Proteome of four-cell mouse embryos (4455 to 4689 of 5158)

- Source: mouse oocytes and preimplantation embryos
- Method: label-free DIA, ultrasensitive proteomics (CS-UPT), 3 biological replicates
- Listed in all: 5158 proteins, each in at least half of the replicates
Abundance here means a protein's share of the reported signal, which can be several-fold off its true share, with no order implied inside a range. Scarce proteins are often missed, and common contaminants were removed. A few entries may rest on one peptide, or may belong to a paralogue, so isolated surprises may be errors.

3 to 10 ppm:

| symbol | accession |
| --- | --- |
| Ablim2 | Q8BL65 |
| Acaca | Q5SWU9 |
| Acap2 | Q6ZQK5 |
| Amt | Q8CFA2 |
| Aph1c | Q9DCZ9 |
| Arhgef1 | Q61210 |
| Arhgef10l | A2AWP8 |
| Arhgef39 | Q66JY6 |
| Arid1a | A2BH40 |
| Arid1b | E9Q4N7 |
| Ark2n | Q8BH50 |
| Arl6 | O88848 |
| Arnt | P53762 |
| Atpsckmt | Q9D1Z3 |
| Atrn | Q9WU60 |
| Aurkc | O88445 |
| B1ARW8 | B1ARW8 |
| Bag4 | Q8CI61 |
| Bcas2 | Q9D287 |
| Bcas3 | Q8CCN5 |
| Bccip | Q9CWI3 |
| Bloc1s1 | O55102 |
| Blvrb | Q923D2 |
| Bnip3 | O55003 |
| Bola3 | Q8CEI1 |
| C2cd2 | E9Q3C1 |
| Casp2 | P29594 |
| Ccdc137 | Q8R0K4 |
| Ccndbp1 | Q3TVC7 |
| Ccp110 | Q7TSH4 |
| Cd81 | P35762 |
| Cdca3 | Q99M54 |
| Cdh3 | P10287 |
| Cdk12 | Q14AX6 |
| Cdk16 | Q04735 |
| Cebpz | P53569 |
| Celf2 | Q9Z0H4 |
| Cenph | Q9QYM8 |
| Cep131 | Q62036 |
| Cep170 | Q6A065 |
| Ciao2a | Q9DCL2 |
| Ckap4 | Q8BMK4 |
| Cmtm6 | Q9CZ69 |
| Colgalt1 | Q8K297 |
| Cstb | Q62426 |
| D8Ertd738e | Q8R1F0 |
| Daam1 | Q8BPM0 |
| Dap3 | Q9ER88 |
| Dazl | Q64368 |
| Dbndd1 | Q9CZ00 |
| Dbt | P53395 |
| Ddah2 | Q99LD8 |
| Ddx41 | Q91VN6 |
| Dffa | O54786 |
| Diaph3 | Q9Z207 |
| Dido1 | Q8C9B9 |
| Dimt1 | Q9D0D4 |
| Diras2 | Q5PR73 |
| Disc1 | Q811T9 |
| Dmac1 | Q9CQ00 |
| Dmap1 | Q9JI44 |
| Dmxl2 | Q8BPN8 |
| Dnajb2 | Q9QYI5 |
| Dnajc10 | Q9DC23 |
| E2f5 | Q61502 |
| Eci2 | Q9WUR2 |
| Edrf1 | Q6GQV7 |
| Ehbp1 | Q69ZW3 |
| Eif4e2 | Q8BMB3 |
| Emb | P21995 |
| Eppk1 | Q8R0W0 |
| Eps8l3 | Q91WL0 |
| Fam210a | Q8BGY7 |
| Fbxo3 | Q9DC63 |
| Fbxo42 | Q6PDJ6 |
| Fbxo6 | Q9QZN4 |
| Fignl1 | Q8BPY9 |
| Fkbp6 | Q91XW8 |
| Gabarap | Q9DCD6 |
| Gemin7 | Q9CWY4 |
| Gimap5/Gimap3 | Q8BWF2 |
| Gins4 | Q99LZ3 |
| Gla | P51569 |
| Gle1 | Q8R322 |
| Gna13 | P27601 |
| Golga3 | P55937 |
| Grb10 | Q60760 |
| Gtf2h1 | Q9DBA9 |
| H2ax | P27661 |
| Heatr6 | Q6P1G0 |
| Hsd3b1 | P24815 |
| Hspa12a | Q8K0U4 |
| Ice1 | E9Q286 |
| Il6st | Q00560 |
| Izumo1r | Q9EQF4 |
| Jtb | O88824 |
| Kat7 | Q5SVQ0 |
| Kbtbd4 | Q8R179 |
| Kdm2a | P59997 |
| Kdm3b | Q6ZPY7 |
| Kif3b | Q61771 |
| Kin | Q8K339 |
| Kyat1 | Q8BTY1 |
| Lig3 | P97386 |
| Lyrm9 | Q3UN90 |
| Lyst | P97412 |
| Man2a1 | P27046 |
| Marchf7 | Q9WV66 |
| Mcm10 | Q0VBD2 |
| Med17 | Q8VCD5 |
| Mfsd10 | Q9D2V8 |
| Mkln1 | O89050 |
| Mlst8 | Q9DCJ1 |
| Mmp15 | O54732 |
| Mocs2 | Q9Z223 |
| Mrpl1 | Q99N96 |
| Mrpl33 | Q9CQP0 |
| Mrpl9 | Q99N94 |
| Mrps12 | O35680 |
| Mrps2 | Q924T2 |
| Mrps23 | Q8VE22 |
| Mrps7 | Q80X85 |
| Mtcl2 | E1U8D0 |
| Mtfr1 | Q99MB2 |
| Mvd | Q99JF5 |
| Naaa | Q9D7V9 |
| Naf1 | Q3UMQ8 |
| Ncbp2 | Q9CQ49 |
| Ndufab1 | Q9CR21 |
| Nifk | Q91VE6 |
| Nmt2 | O70311 |
| Noct | O35710 |
| Nr5a2 | P45448 |
| Nucb2 | P81117 |
| Nup210 | Q9QY81 |
| Ocrl | Q6NVF0 |
| Orc2 | Q60862 |
| Orc3 | Q9JK30 |
| Osbpl2 | Q8BX94 |
| Oxnad1 | Q8VE38 |
| P06330 | P06330 |
| Pank4 | Q80YV4 |
| Pcgf1 | Q8R023 |
| Pdcl | Q9DBX2 |
| Pde1b | Q01065 |
| Pex19 | Q8VCI5 |
| Pkn2 | Q8BWW9 |
| Pkp4 | Q68FH0 |
| Plek | Q9JHK5 |
| Plin2 | P43883 |
| Polr2i | P60898 |
| Ppm1l | Q8BHN0 |
| Ppp3ca | P63328 |
| Ppp4r3a | Q6P2K6 |
| Prkab1 | Q9R078 |
| Prmt3 | Q922H1 |
| Pstk | Q8BP74 |
| Ptcd3 | Q14C51 |
| Q8BGC1 | Q8BGC1 |
| Q9CYI0 | Q9CYI0 |
| Raet1e | Q9CZQ6 |
| Ranbp17 | Q99NF8 |
| Rbpms2 | Q8VC52 |
| Rims3 | Q80U57 |
| Rmnd5a | Q80YQ8 |
| Rnaseh1 | O70338 |
| Rnf20 | Q5DTM8 |
| Rnpep | Q8VCT3 |
| Rogdi | Q3TDK6 |
| Rwdd4 | Q9CPR1 |
| Sdhaf2 | Q8C6I2 |
| Selenot | P62342 |
| Serpinb2 | P12388 |
| Setd1a | E9PYH6 |
| Sft2d3 | Q9CSV6 |
| Shq1 | Q7TMX5 |
| Slc16a6 | B1AT66 |
| Slc26a6 | Q8CIW6 |
| Slc38a9 | Q8BGD6 |
| Slu7 | Q8BHJ9 |
| Smc6 | Q924W5 |
| Smim1 | P0C8K7 |
| Snap47 | Q8R570 |
| Sntb2 | Q61235 |
| Stag2 | O35638 |
| Suclg2 | Q9Z2I8 |
| Sumf2 | Q8BPG6 |
| Syne3 | Q4FZC9 |
| Syngr1 | O55100 |
| Taf10 | Q8K0H5 |
| Taf1c | Q6PDZ2 |
| Tasor2 | Q5DTT3 |
| Tbc1d20 | Q9D9I4 |
| Tdpoz2 | Q717B2 |
| Tep1 | P97499 |
| Tet2 | Q4JK59 |
| Timeless | Q9R1X4 |
| Tinf2 | Q9QXG9 |
| Tma16 | Q9CR02 |
| Tmcc2 | Q80W04 |
| Tmem214 | Q8BM55 |
| Tmem9b | Q9JJR8 |
| Tnrc6b | Q8BKI2 |
| Tor1a | Q9ER39 |
| Tor2a | Q8R1J9 |
| Tp53bp1 | P70399 |
| Trabd | Q99JY4 |
| Tsc22d1 | P62500 |
| Tuft1 | O08970 |
| Txndc15 | Q6P6J9 |
| Txnrd2 | Q9JLT4 |
| Ubtd1 | Q91WB7 |
| Ubtf | P25976 |
| Unc50 | Q9CQ61 |
| Unk | Q8BL48 |
| Usp38 | Q8BW70 |
| Utp15 | Q8C7V3 |
| Utp20 | Q5XG71 |
| Utp4 | Q8R2N2 |
| Virma | A2AIV2 |
| Vps18 | Q8R307 |
| Vps36 | Q91XD6 |
| Vps37b | Q8R0J7 |
| Vps72 | Q62481 |
| Wdr46 | Q9Z0H1 |
| Wdr74 | Q8VCG3 |
| Wrn | O09053 |
| Ybx3 | Q9JKB3 |
| Yif1a | Q91XB7 |
| Zc3h3 | Q8CHP0 |
| Zcchc10 | Q9CX48 |
| Zfyve1 | Q810J8 |
| Znf131 | Q8K3J5 |
| Znf143 | O70230 |
| Zup1 | Q3T9Z9 |